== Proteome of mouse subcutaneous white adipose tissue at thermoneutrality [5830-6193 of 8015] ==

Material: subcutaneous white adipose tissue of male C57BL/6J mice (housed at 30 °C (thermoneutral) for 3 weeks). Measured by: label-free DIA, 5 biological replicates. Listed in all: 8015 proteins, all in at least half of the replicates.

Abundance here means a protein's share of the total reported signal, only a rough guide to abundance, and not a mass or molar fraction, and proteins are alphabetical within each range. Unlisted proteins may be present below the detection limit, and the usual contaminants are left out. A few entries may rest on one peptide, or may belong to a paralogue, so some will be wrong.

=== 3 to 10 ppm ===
symbol	protein_id
Aagab	Q8R2R3
Abcc4	E9Q236
Abcd4	O89016
Acbd6	Q9D061
Acot11	Q8VHQ9
Acsm1	Q91VA0
Acvr1	P37172
Adamts5	Q9R001
Adcy7/Adcy5	P51829
Airim	Q499E6
Aldh1a2	Q62148
Aldh1b1	Q9CZS1
Aldh8a1	Q8BH00
Angptl4	Q9Z1P8
Ankmy2	Q3TPE9
Ap3s2	Q8BSZ2
Ap4b1	Q9WV76
Ap5b1	Q3TAP4
Apoc2	Q05020
Arhgap27	A2AB59
Arhgap35	Q91YM2
Arhgef18	Q6P9R4
Arl2bp	Q9D385
Arrdc1	Q99KN1
Asap2	Q7SIG6
Atg12	Q9CQY1
Atg9a	Q68FE2
Atp11a	P98197
Atp6ap2	Q9CYN9
Atp6v0c	P63082
B4galnt1	Q09200
Bach2	P97303
Bag4	Q8CI61
Bcl11b	Q99PV8
Bnip2	O54940
Bod1	Q5SQY2
Bok	O35425
Bysl	O54825
C2cd2l	Q80X80
C3ar1	O09047
Calcoco1	Q8CGU1
Capn5	O08688
Caskin2	Q8VHK1
Cbs	Q91WT9
Ccdc102a	Q3TMW1
Ccdc80	Q8R2G6
Ccl6	P27784
Cd109	Q8R422
Cd84	Q18PI6
Cd86	P42082
Cdkal1	Q91WE6
Cdnf	Q8CC36
Cela1	Q91X79
Cgnl1	Q6AW69
Champ1	Q8K327
Chd2	E9PZM4
Chmp7	Q8R1T1
Chst1	Q9EQC0
Chst12	Q99LL3
Chtop	Q9CY57
Cidec	P56198
Cldnd1	Q9CQX5
Cnot8	Q9D8X5
Cntfr	O88507
Coa5	Q99M07
Coa6	Q8BGD8
Col28a1	Q2UY11
Cox6a2	P43023
Cpne6	Q9Z140
Crtc1	Q68ED7
Csnk1g2/Csnk1g3	Q8BVP5
Cwc27	Q3TKY6
Cyb561a3	Q6P1H1
Cyp2d9	P11714
Daam1	Q8BPM0
Dbr1	Q923B1
Dck	P43346
Dcun1d5	Q9CXV9
Ddx41	Q91VN6
Dgcr8	Q9EQM6
Dgki/Dgkz	D3YWQ0
Dgkz	Q80UP3
Dhps	Q3TXU5
Dhrs7c	Q8CHS7
Dhx58	Q99J87
Dido1	Q8C9B9
Dimt1	Q9D0D4
Dmac2l	Q9CRA7
Dmap1	Q9JI44
Dmgdh	Q9DBT9
Dnaaf5	B9EJR8
Dnaja4	Q9JMC3
Dnajc15	Q78YY6
Dpagt1	P42867
Dph2	Q9CR25
Dph7	Q9CYU6
Dusp28	Q8BTR5
Dxo	O70348
Edem3	Q2HXL6
Efna5	O08543
Eif4e2	Q8BMB3
Eif4ebp2	P70445
Ell	O08856
Eloa	Q8CB77
Elp5	Q99L85
Emcn	Q9R0H2
Epsti1	Q8VDI1
Esrra	O08580
Extl2	Q9ES89
Fam20b	Q8VCS3
Fam3a	Q9D8T0
Fars2	Q99M01
Fdft1	P53798
Fdx2	Q9CPW2
Fhip2b/Fhip2a	Q80YR2
Fhl5	Q9WTX7
Fn3k	Q9ER35
Foxred1	Q3TQB2
Fut8	Q9WTS2
Fv1	P70213
Fxyd5	P97808
Gan	Q8CA72
Gas8	Q60779
Gga3	Q8BMI3
Ghdc	Q99J23
Gipc2	Q9Z2H7
Glmn	Q8BZM1
Glycam1	Q02596
Gmeb1	Q9JL60
Gprc5b	Q923Z0
Grm1	P97772
Gtf2e1	Q9D0D5
Gtf3c1	Q8K284
Hat1	Q8BY71
Hdac10	Q6P3E7
Hide1	Q75VT8
Hlcs	Q920N2
Htra1	Q9R118
Icoslg	Q9JHJ8
Idua	P48441
Ifit2	Q64112
Igfbp3	P47878
Igfbp5	Q07079
Immp1l	Q9CQU8
Immp2l	Q8BPT6
Inip	Q3TXT3
Ino80c	Q8BHA0
Inpp4a	Q9EPW0
Inpp4b	Q6P1Y8
Ints11	Q9CWS4
Ints4	Q8CIM8
Ints7	Q7TQK1
Ints9	Q8K114
Ipcef1	Q5DU31
Irak3	Q8K4B2
Itga2	Q62469
Itgax	Q9QXH4
Itprid2	Q922B9
Jam2	Q9JI59
Kat7	Q5SVQ0
Kct2	Q8K201
Kctd5	Q8VC57
Kdm5d	Q62240
Keap1	Q9Z2X8
Kifap3	P70188
Klc3/Klc4	Q91W40
Klf3	Q60980
Klhdc4	Q921I2
Klhl22	Q99JN2
Krr1	Q8BGA5
Larp4b	Q6A0A2
Lpcat1	Q3TFD2
Lrriq3	Q14DL3
Lyrm7	Q9DA03
Maea	Q4VC33
Malt1	Q2TBA3
Map4k1	P70218
Mapk8ip3	Q9ESN9
Mcm5	P49718
Mcm7	Q61881
Meak7	Q8K0P3
Meox2	P32443
Mex3d	Q3UE17
Mfsd3	Q5U419
Mfsd8	Q8BH31
Mink1	Q9JM52
Mknk1	O08605
Mmrn1	B2RPV6
Morc3	F7BJB9
Mpdz	Q8VBX6
Mras	O08989
Mreg	Q6NVG5
Mrpl2	Q9D773
Mrpl47	Q8K2Y7
Mrpl48	Q8JZS9
Mrpl57	Q9CQF8
Mrps12	O35680
Mrps33	Q9D2R8
Msh2	P43247
Mta3/Mta2	Q924K8
Mtg1	Q8R2R6
Mthfd2	P18155
Mtmr4	Q91XS1
Mturn	Q8CGA4
Myzap	Q3UIJ9
Naa38	Q9D2U5
Nacc2	Q9DCM7
Nat8f2	Q8CHQ9
Ncbp3	Q8BZR9
Nckipsd	Q9ESJ4
Ncoa3	O09000
Nebl	Q9DC07
Nectin1	Q9JKF6
Nelfe	P19426
Nf1	Q04690
Nmt2	O70311
Nova2/Nova1	A0A1W2P872
Nrbp2	Q91V36
Nrp2	O35375
Nufip2	Q5F2E7
Oasl1	Q8VI94
Ociad2	Q9D8W7
Odf2	A3KGV1
Olfml3	Q8BK62
Osbpl10	S4R1M9
Pank1/Pank3	Q8K4K6
Pank3	Q8R2W9
Pcyox1l	Q8C7K6
Pdf	S4R2K0
Pdk4	O70571
Pdrg1	P59048
Pes1	Q9EQ61
Pex11b	Q9Z210
Pfkfb2	P70265
Pgap1	Q3UUQ7
Phax	Q9JJT9
Phf6	Q9D4J7
Pip5k1c	O70161
Pipox	Q9D826
Pitpnc1	Q8K4R4
Pkig	O70139
Pla1a	Q8VI78
Plcl2	Q8K394
Plpp6	Q9D4F2
Pold1	P52431
Ppfia3	P60469
Pphln1	Q8K2H1
Pptc7	Q6NVE9
Prkag3	Q8BGM7
Prpf38a	Q4FK66
Psd4	Q8BLR5
Pstpip2	Q99M15
Ptpn7	Q8BUM3
Ptpre	P49446
Qpctl	Q8BH73
Qrsl1	Q9CZN8
Qtrt1	Q9JMA2
Rab28	Q99KL7
Raf1	Q99N57
Ralbp1	Q62172
Rassf5	Q5EBH1
Rbm27	Q5SFM8
Rc3h2/Rc3h1	P0C090
Reck	Q9Z0J1
Rel	P15307
Rgs14	P97492
Rhbdd1	Q8BHC7
Rhoq	Q8R527
Rilpl1	Q9JJC6
Rnase2b	O35292
Rnf13	O54965
Rnf141	Q99MB7
Rnf25	Q9QZR0
Rpl37	Q9D823
Rpl7l1	Q9D8M4
Rps6kc1	Q8BLK9
Rrs1	Q9CYH6
S100a8	P27005
S1pr1	O08530
Sap30l	Q5SQF8
Scara3	Q8C850
Sdc2	P43407
Sema4d	O09126
Serf2	P84102
Serinc1	Q9QZI8
Sfswap	Q3USH5
She	Q8BSD5
Sipa1l1	Q8C0T5
Slc20a2	Q80UP8
Slc25a44	Q8BGF9
Slc29a3	Q99P65
Slc2a13	Q3UHK1
Slc2a5	Q9WV38
Slc30a1	Q60738
Slc38a3	Q9DCP2
Slc39a10	Q6P5F6
Slc49a4	Q8BFQ6
Slco2a1	Q9EPT5
Snrnp27	Q8K194
Snx21	Q3UR97
Sorcs2	Q9EPR5
Sp2	Q9D2H6
Srpx2	Q8R054
St3gal1	P54751
Stbd1	Q8C7E7
Stn1	Q8K2X3
Sugct	Q7TNE1
Syngr3	Q8R191
Taf9b	Q6NZA9
Tanc1	Q0VGY8
Tbc1d1	Q60949
Tbc1d10c	Q8C9V1
Tbc1d24	Q3UUG6
Tbck	Q8BM85
Tcf25	Q8R3L2
Ten1	Q9D7K2
Tep1	P97499
Tex10	Q3URQ0
Tfeb	Q9R210
Tgfbr2	Q62312
Tgfbrap1	Q3UR70
Th	P24529
Themis3	Q9CU24
Thg1l	Q9CY52
Timm8b	P62077
Timmdc1	Q8BUY5
Tjap1	Q9DCD5
Tmbim1	Q8BJZ3
Tnfrsf13c	Q9D8D0
Tnk2	O54967
Tomm6	Q9CQN3
Trip4	Q9QXN3
Trpv2	Q9WTR1
Tspan8	Q8R3G9
Tsr1	Q5SWD9
Tstd3	Q9D0B5
Ttc19	Q8CC21
Ttc21b	Q0HA38
Ttc27	Q8CD92
Ttc39c	Q8VE09
Txnl4b	Q8BUH1
Ubl7	Q91W67
Uqcc4	Q6RUT7
Uqcc6	Q8BTC1
Uri1	Q3TLD5
Utp15	Q8C7V3
Utp3	Q9JI13
Vmac	Q8BP01
Vnn3	Q9QZ25
Wbp4	Q61048
Wdfy3	Q6VNB8
Wdr33	Q8K4P0
Wdr89	Q9D0R9
Wnk2	Q3UH66
Wrnip1	Q91XU0
Wtap	Q9ER69
Xirp1	O70373
Yrdc	Q3U5F4
Zbtb7a	O88939
Zc3h11a	Q6NZF1
Zfp36l1	P23950
Zfyve1	Q810J8
Zhx3	Q8C0Q2
Znf800	Q0VEE6